# Brf2 – Transcription factor IIIB 50 kDa subunit, Mus musculus

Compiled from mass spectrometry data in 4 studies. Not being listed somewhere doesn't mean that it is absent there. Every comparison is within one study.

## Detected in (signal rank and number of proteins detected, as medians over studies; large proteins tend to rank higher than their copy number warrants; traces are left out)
- bone marrow-derived macrophages	rank 3600 of 7200 (2 studies, 2800 to 4400)
- testis	rank 4800 of 8600 (1 study)

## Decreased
- 24 h of epiblast-like cell induction vs untreated, in mouse embryonic stem cells (E14TG2a) differentiated towards epiblast-like cells: 2× (n=4)
- 48 h of epiblast-like cell induction vs untreated, in mouse embryonic stem cells (E14TG2a) differentiated towards epiblast-like cells: 1.7× (n=4)